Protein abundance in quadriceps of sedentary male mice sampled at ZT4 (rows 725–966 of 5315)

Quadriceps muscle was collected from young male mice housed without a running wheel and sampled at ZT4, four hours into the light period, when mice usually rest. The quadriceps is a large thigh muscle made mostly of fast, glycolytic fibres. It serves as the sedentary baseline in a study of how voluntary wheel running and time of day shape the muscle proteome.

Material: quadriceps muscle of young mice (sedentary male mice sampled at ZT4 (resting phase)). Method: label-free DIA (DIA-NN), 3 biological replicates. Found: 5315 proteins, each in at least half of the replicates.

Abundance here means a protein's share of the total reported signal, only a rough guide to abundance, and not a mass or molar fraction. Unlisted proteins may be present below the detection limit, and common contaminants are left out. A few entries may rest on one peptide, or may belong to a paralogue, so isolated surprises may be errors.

gene_name	accession	protein_name	amount (ppm)	detected_in
Cst3	P21460	Cystatin-C	70	3/3
Prps1	Q9D7G0	Ribose-phosphate pyrophosphokinase 1	69	3/3
Cdc42	P60766	Cell division control protein 42 homolog	69	3/3
Pccb	Q99MN9	Propionyl-CoA carboxylase beta chain, mitochondrial	69	3/3
Ank3	S4R2S8	Ankyrin 3, epithelial	69	3/3
Coq10a	A0A1W2P7G5	Coenzyme Q-binding protein COQ10 homolog B, mitochondrial	69	3/3
Gns	Q8BFR4	N-acetylglucosamine-6-sulfatase	69	3/3
Memo1	Q91VH6	Protein MEMO1	69	3/3
Ppp3ca	P63328	Protein phosphatase 3 catalytic subunit alpha	69	3/3
Nrap	Q80XB4	Nebulin-related-anchoring protein	69	3/3
Ppp6c	Q9CQR6	Serine/threonine-protein phosphatase 6 catalytic subunit	69	3/3
Rpl22	P67984	Large ribosomal subunit protein eL22	69	3/3
Gnas	P63094	Guanine nucleotide-binding protein G(s) subunit alpha isoforms short	68	3/3
Ahsa1	Q8BK64	Activator of 90 kDa heat shock protein ATPase homolog 1	68	3/3
Tmed10	Q9D1D4	Transmembrane emp24 domain-containing protein 10	68	3/3
Ppp1r3a	Q99MR9	Protein phosphatase 1 regulatory subunit 3A	68	3/3
S100b	P50114	Protein S100-B	68	2/3
HC	A0A0B6VMB2	MAb 31C6 heavy chain	68	3/3
Mypn	Q5DTJ9	Myopalladin	67	3/3
Art3	Q8R2G4	Ecto-ADP-ribosyltransferase 3	67	3/3
Nmd3	Q99L48	60S ribosomal export protein NMD3	67	3/3
ND1	A0A023J609	NADH-ubiquinone oxidoreductase chain 1	67	3/3
Rpl5	P47962	Large ribosomal subunit protein uL18	67	3/3
Acadsb	Q9DBL1	Short/branched chain specific acyl-CoA dehydrogenase, mitochondrial	67	3/3
Acsl4	Q9QUJ7	Long-chain-fatty-acid--CoA ligase 4	67	3/3
Bzw1	Q9CQC6	eIF5-mimic protein 2	67	3/3
Mrps5	Q99N87	Small ribosomal subunit protein uS5m	66	3/3
Cops4	O88544	COP9 signalosome complex subunit 4	66	3/3
Gsn	P13020	Gelsolin	66	3/3
Vps13a	Q5H8C4	Intermembrane lipid transfer protein VPS13A	66	3/3
Map4	P27546	Microtubule-associated protein 4	66	3/3
Acox1	Q9R0H0	Peroxisomal acyl-coenzyme A oxidase 1	66	3/3
Prkaa2	Q8BRK8	5'-AMP-activated protein kinase catalytic subunit alpha-2	65	3/3
Fbxo40	P62932	F-box only protein 40	65	3/3
Eef1b	O70251	Elongation factor 1-beta	65	3/3
Gspt1	Q8R050	Eukaryotic peptide chain release factor GTP-binding subunit ERF3A	65	3/3
Fth1	P09528	Ferritin heavy chain	65	3/3
Taldo1	Q93092	Transaldolase	65	3/3
Lta4h	P24527	Leukotriene A-4 hydrolase	65	3/3
Eif3d	O70194	Eukaryotic translation initiation factor 3 subunit D	65	3/3
Dnajb2	Q9QYI5	DnaJ homolog subfamily B member 2	65	3/3
Atpaf1	Q811I0	ATP synthase mitochondrial F1 complex assembly factor 1	65	3/3
Speg	E9QQ25	Striated muscle-specific serine/threonine-protein kinase	64	3/3
Cyb5r1	Q9DB73	NADH-cytochrome b5 reductase 1	64	3/3
Stim1	P70302	Stromal interaction molecule 1	64	3/3
Lrrc20	Q8CI70	Leucine-rich repeat-containing protein 20	64	3/3
Glud1	P26443	Glutamate dehydrogenase 1, mitochondrial	64	3/3
Prps2	Q9CS42	Ribose-phosphate pyrophosphokinase 2	64	3/3
Atp1b2	P14231	Sodium/potassium-transporting ATPase subunit beta-2	64	3/3
Cmya5	E9QLJ0	Cardiomyopathy-associated protein 5	64	3/3
Rpl14	Q9CR57	Large ribosomal subunit protein eL14	64	3/3
Gstk1	Q9DCM2	Glutathione S-transferase kappa 1	64	3/3
Itfg1	Q99KW9	T-cell immunomodulatory protein	64	3/3
Rps2	Q3TL20	Small ribosomal subunit protein uS5	63	3/3
Rraga	Q80X95	Ras-related GTP-binding protein A	63	3/3
Abcd1	P48410	ATP-binding cassette sub-family D member 1	63	3/3
Ech1	O35459	Delta(3,5)-Delta(2,4)-dienoyl-CoA isomerase, mitochondrial	63	3/3
Gc	P21614	Vitamin D-binding protein	63	3/3
Tnnt1	O88346	Troponin T, slow skeletal muscle	63	3/3
Q61649	Q61649	Alpha-globin mRNA	63	3/3
Phospho1	Q8R2H9	Phosphoethanolamine/phosphocholine phosphatase	63	3/3
Myom3	A2ABU4	Myomesin-3	63	3/3
Rpl7	P14148	Large ribosomal subunit protein uL30	63	3/3
Fam162a	Q9D6U8	Protein FAM162A	63	3/3
Fbn2	Q61555	Fibrillin-2	63	3/3
Vps13c	Q8BX70	Intermembrane lipid transfer protein VPS13C	63	3/3
Aco1	P28271	Cytoplasmic aconitate hydratase	62	3/3
Clptm1l	Q8BXA5	Lipid scramblase CLPTM1L	62	3/3
Lmcd1	Q8VEE1	LIM and cysteine-rich domains protein 1	62	3/3
Pc	Q05920	Pyruvate carboxylase, mitochondrial	62	3/3
Ambp	Q07456	Protein AMBP	62	3/3
Oxr1	E9Q0A7	Oxidation resistance protein 1	61	3/3
Abcd3	P55096	ATP-binding cassette sub-family D member 3	61	3/3
Aprt	P08030	Adenine phosphoribosyltransferase	61	3/3
Ltf	Q3TP24	Lactotransferrin	61	3/3
Sypl2	O89104	Synaptophysin-like protein 2	61	3/3
Rps18-ps5	A0A1Y7VKY1		61	3/3
Q9CY06	Q9CY06	Globin domain-containing protein	61	3/3
Timm13	P62075	Mitochondrial import inner membrane translocase subunit Tim13	61	3/3
Slc25a20	Q9Z2Z6	Mitochondrial carnitine/acylcarnitine carrier protein	61	3/3
Rab2a	P53994	Ras-related protein Rab-2A	61	3/3
Aamdc	Q8R0P4	Mth938 domain-containing protein	61	3/3
Akr1b7	P21300	Aldo-keto reductase family 1 member B7	61	2/3
Rab11b	P46638	Ras-related protein Rab-11B	61	3/3
Capns1	O88456	Calpain small subunit 1	60	3/3
Isoc2a	P85094	Isochorismatase domain-containing protein 2A	60	3/3
Pura	P42669	Transcriptional activator protein Pur-alpha	60	3/3
Rab11fip5	A0A0N4SW73	Rab11 family-interacting protein 5	60	3/3
Usp5	P56399	Ubiquitin carboxyl-terminal hydrolase 5	60	3/3
Snd1	Q78PY7	Staphylococcal nuclease domain-containing protein 1	60	3/3
Rpn1	Q91YQ5	Dolichyl-diphosphooligosaccharide--protein glycosyltransferase subunit 1	60	3/3
Fxyd1	Q9Z239	Phospholemman	60	3/3
Rps14	P62264	Small ribosomal subunit protein uS11	60	3/3
Hars2	Q99KK9	Histidine--tRNA ligase, mitochondrial	60	3/3
Aifm1	Q9Z0X1	Apoptosis-inducing factor 1, mitochondrial	60	3/3
Preb	Q9WUQ2	Guanine nucleotide-exchange factor SEC12	59	3/3
Pcca	Q91ZA3	Propionyl-CoA carboxylase alpha chain, mitochondrial	59	3/3
Aimp2	Q8R010	Aminoacyl tRNA synthase complex-interacting multifunctional protein 2	59	3/3
Klhl31	G3X9D8	Kelch-like protein 31	59	3/3
Map2k6	P70236	Dual specificity mitogen-activated protein kinase kinase 6	59	3/3
Retreg3	Q9CQV4	Reticulophagy regulator 3	59	3/3
Atp2a2	O55143	Sarcoplasmic/endoplasmic reticulum calcium ATPase 2	59	3/3
Entpd2	O55026	Ectonucleoside triphosphate diphosphohydrolase 2	59	3/3
Micos10	Q7TNS2	MICOS complex subunit Mic10	59	3/3
Lman2	Q9DBH5	Vesicular integral-membrane protein VIP36	59	3/3
Tmsb4x	P20065	Thymosin beta-4	59	3/3
Asah1	Q9WV54	Acid ceramidase	59	3/3
Ywhah	P68510	14-3-3 protein eta	58	3/3
Glo1	Q9CPU0	Lactoylglutathione lyase	58	3/3
Sgcd	P82347	Delta-sarcoglycan	58	3/3
Pon3	Q62087	Serum paraoxonase/lactonase 3	58	3/3
Eif3f	Q9DCH4	Eukaryotic translation initiation factor 3 subunit F	58	3/3
Bcap31	Q61335	B-cell receptor-associated protein 31	58	3/3
Chmp3	Q9CQ10	Charged multivesicular body protein 3	58	3/3
Gphn	A0JNY3	Gephyrin	58	3/3
Gars1	Q9CZD3	Glycine--tRNA ligase	58	3/3
Gpx3	P46412	Glutathione peroxidase 3	58	3/3
Rab7a	P51150	Ras-related protein Rab-7a	58	3/3
Cnbp	P53996	CCHC-type zinc finger nucleic acid binding protein	58	3/3
Xirp1	A0A571BDS0		58	3/3
Psmd3	P14685	26S proteasome non-ATPase regulatory subunit 3	58	3/3
Fam98a	Q3TJZ6	Protein FAM98A	58	3/3
Cse1l	Q9ERK4	Exportin-2	57	3/3
Dbt	P53395	Lipoamide acyltransferase component of branched-chain alpha-keto acid dehydrogenase complex, mitochondrial	57	3/3
Aldh1a1	P24549	Aldehyde dehydrogenase 1A1	57	3/3
Ube2m	P61082	NEDD8-conjugating enzyme Ubc12	57	3/3
Adprh	P54923	ADP-ribosylhydrolase ARH1	57	3/3
Hnrnpab	Q99020	Heterogeneous nuclear ribonucleoprotein A/B	57	3/3
Dstn	Q9R0P5	Destrin	57	3/3
Sptbn1	Q62261	Spectrin beta chain, non-erythrocytic 1	57	3/3
Josd2	Q9CR30	Josephin-2	57	3/3
Cbr1	P48758	Carbonyl reductase [NADPH] 1	57	3/3
Gart	Q64737	Trifunctional purine biosynthetic protein adenosine-3	56	3/3
Skp1	Q9WTX5	S-phase kinase-associated protein 1	56	3/3
Dnaja4	Q9JMC3	DnaJ homolog subfamily A member 4	56	3/3
Psmd11	Q8BG32	26S proteasome non-ATPase regulatory subunit 11	56	3/3
Psmd1	Q3TXS7	26S proteasome non-ATPase regulatory subunit 1	56	3/3
Fabp5	Q05816	Fatty acid-binding protein 5	56	3/3
Rps27	Q6ZWU9	Small ribosomal subunit protein eS27	56	3/3
Bag6	Q9Z1R2	Large proline-rich protein BAG6	56	3/3
LC	A0A0C6EL31	LC protein	56	3/3
Aimp1	P31230	Aminoacyl tRNA synthase complex-interacting multifunctional protein 1	56	3/3
Bphl	Q8R164	Serine hydrolase BPHL	55	3/3
Hspa2	P17156	Heat shock-related 70 kDa protein 2	55	3/3
Psmd12	Q9D8W5	26S proteasome non-ATPase regulatory subunit 12	55	3/3
Coq7	P97478	NADPH-dependent 3-demethoxyubiquinone 3-hydroxylase, mitochondrial	55	3/3
Sqor	Q9R112	Sulfide:quinone oxidoreductase, mitochondrial	55	3/3
Atp5mc1	Q9CR84	ATP synthase F(0) complex subunit C1, mitochondrial	55	3/3
Ddx3y	Q62095	ATP-dependent RNA helicase DDX3Y	55	3/3
Ube2d1	P61080	Ubiquitin-conjugating enzyme E2 D1	55	3/3
Surf4	Q64310	Surfeit locus protein 4	55	3/3
Anpep	P97449	Aminopeptidase N	54	3/3
Hsp90aa1	P07901	Heat shock protein HSP 90-alpha	54	3/3
Cenpv	Q9CXS4	Centromere protein V	54	3/3
Dhrs1	Q99L04	Dehydrogenase/reductase SDR family member 1	54	3/3
Hint2	Q9D0S9	Adenosine 5'-monophosphoramidase HINT2	54	3/3
Pabpc4	A3KFU5	Polyadenylate-binding protein	53	3/3
Rap1b	Q99JI6	Ras-related protein Rap-1b	53	3/3
Eif6	O55135	Eukaryotic translation initiation factor 6	53	3/3
Arf2	Q8BSL7	ADP-ribosylation factor 2	53	3/3
Prps1l1	Q8C5R8	ribose-phosphate diphosphokinase	53	3/3
Vps25	Q9CQ80	Vacuolar protein-sorting-associated protein 25	53	3/3
Sgcg	P82348	Gamma-sarcoglycan	52	3/3
Dusp23	Q6NT99	Dual specificity protein phosphatase 23	52	3/3
Tmem11	Q8BK08	Transmembrane protein 11, mitochondrial	52	3/3
Ppib	P24369	Peptidyl-prolyl cis-trans isomerase B	52	3/3
Ca2	P00920	Carbonic anhydrase 2	52	3/3
Plpbp	Q9Z2Y8	Pyridoxal phosphate homeostasis protein	52	3/3
Col12a1	Q60847	Collagen alpha-1(XII) chain	52	3/3
Amd2/Amd1	D3Z6H8	S-adenosylmethionine decarboxylase proenzyme 2	52	3/3
Rps3a	P97351	Small ribosomal subunit protein eS1	52	3/3
Cdc42bpb	Q7TT50	Serine/threonine-protein kinase MRCK beta	51	3/3
Fech	P22315	Ferrochelatase, mitochondrial	51	3/3
Crip1	P63254	Cysteine-rich protein 1	51	3/3
Mtfp1	Q9CRB8	Mitochondrial fission process protein 1	51	3/3
Dpp3	Q99KK7	Dipeptidyl peptidase 3	51	3/3
Tagln	P37804	Transgelin	51	3/3
Cacnb3	P54285	Voltage-dependent L-type calcium channel subunit beta-3	51	3/3
Prkacb	P68181	cAMP-dependent protein kinase catalytic subunit beta	51	3/3
Rpl10a	Q5XJF6	Ribosomal protein	51	3/3
Ppp2r2a	Q6P1F6	Serine/threonine-protein phosphatase 2A 55 kDa regulatory subunit B alpha isoform	51	3/3
Maob	Q8BW75	Amine oxidase [flavin-containing] B	51	3/3
Thbs4	Q9Z1T2	Thrombospondin-4	51	3/3
Msrb3	Q8BU85	Methionine-R-sulfoxide reductase B3, mitochondrial	51	3/3
Flot1	O08917	Flotillin-1	50	3/3
Cct8	P42932	T-complex protein 1 subunit theta	50	3/3
Hnrnpk	B2M1R6	Heterogeneous nuclear ribonucleoprotein K	50	3/3
Pnp	P23492	Purine nucleoside phosphorylase	50	3/3
Ppp2r3a	G3X9E8	Protein phosphatase 2, regulatory subunit B'', alpha	50	3/3
Rpl27	P61358	Large ribosomal subunit protein eL27	50	3/3
Col15a1	O35206	Collagen alpha-1(XV) chain	50	3/3
Synpo	Q8CC35	Synaptopodin	50	3/3
Akr7a2	Q8CG76	Aflatoxin B1 aldehyde reductase member 2	50	3/3
Psmd2	Q8VDM4	26S proteasome non-ATPase regulatory subunit 2	50	3/3
Actn4	P57780	Alpha-actinin-4	50	3/3
Rab8a	P55258	Ras-related protein Rab-8A	50	3/3
Ass1	P16460	Argininosuccinate synthase	50	3/3
Adh1	P00329	Alcohol dehydrogenase 1	50	3/3
Rab5a	Q9CQD1	Ras-related protein Rab-5A	50	3/3
Rpl31	P62900	Large ribosomal subunit protein eL31	50	3/3
Lamb1	P02469	Laminin subunit beta-1	49	3/3
Abhd16a	Q9Z1Q2	Phosphatidylserine lipase ABHD16A	49	3/3
Cct3	P80318	T-complex protein 1 subunit gamma	49	3/3
Flna	Q8BTM8	Filamin-A	49	3/3
H6pd	Q8CFX1	GDH/6PGL endoplasmic bifunctional protein	49	3/3
As3mt	Q91WU5	Arsenite methyltransferase	49	3/3
Dctn2	Q99KJ8	Dynactin subunit 2	49	3/3
Rps29	P62274	Small ribosomal subunit protein uS14	49	3/3
Prkca	Q4VA93	Protein kinase C	49	3/3
Rab1b	Q9D1G1	Ras-related protein Rab-1B	49	3/3
Micos13	Q8R404	MICOS complex subunit MIC13	49	3/3
Gnb4	P29387	Guanine nucleotide-binding protein subunit beta-4	49	3/3
Nedd4	P46935	E3 ubiquitin-protein ligase NEDD4	48	3/3
Arl8b	Q9CQW2	ADP-ribosylation factor-like protein 8B	48	3/3
Mfap5	Q9QZJ6	Microfibrillar-associated protein 5	48	3/3
Cct4	P80315	T-complex protein 1 subunit delta	48	3/3
Rps17	P63276	Small ribosomal subunit protein eS17	48	3/3
Ranbp2	Q9ERU9	E3 SUMO-protein ligase RanBP2	48	3/3
Calu	O35887	Calumenin	48	3/3
Rpl13	P47963	Large ribosomal subunit protein eL13	48	3/3
Ppp3cb	A0A6B9EQU3	Serine/threonine-protein phosphatase	48	3/3
Lpl	P11152	Lipoprotein lipase	48	3/3
Igfn1	Q3KNY0	Immunoglobulin-like and fibronectin type III domain-containing protein 1	48	3/3
Pdp1	Q3UV70	[Pyruvate dehydrogenase [acetyl-transferring]]-phosphatase 1, mitochondrial	48	3/3
Coq6	Q8R1S0	Ubiquinone biosynthesis monooxygenase COQ6, mitochondrial	48	3/3
Gnb2	P62880	Guanine nucleotide-binding protein G(I)/G(S)/G(T) subunit beta-2	47	3/3
Psmc3	O88685	26S proteasome regulatory subunit 6A	47	3/3
Nap1l4	Q78ZA7	Nucleosome assembly protein 1-like 4	47	3/3
Pdcd5	P56812	Programmed cell death protein 5	47	3/3
Psap	Q61207	Prosaposin	47	3/3
Dgat1	Q9Z2A7	Diacylglycerol O-acyltransferase 1	47	3/3
Acad12	D3Z7X0	Acyl-Coenzyme A dehydrogenase family, member 12	47	3/3
Letm1	Q9Z2I0	Mitochondrial proton/calcium exchanger protein	47	3/3
Lamb2	Q61292	Laminin subunit beta-2	47	3/3
Cap2	Q9CYT6	Adenylyl cyclase-associated protein 2	47	3/3
Sumo2	P61957	Small ubiquitin-related modifier 2	47	3/3
Dcaf6	Q9DC22	DDB1- and CUL4-associated factor 6	47	3/3
Nefm	A0A0R4J036	Neurofilament medium polypeptide	47	3/3
Aspscr1	Q8VBT9	Tether containing UBX domain for GLUT4	46	3/3
Pdia6	Q3TJL8	Protein disulfide-isomerase A6	46	3/3
Canx	P35564	Calnexin	46	3/3
Wfs1	P56695	Wolframin	46	3/3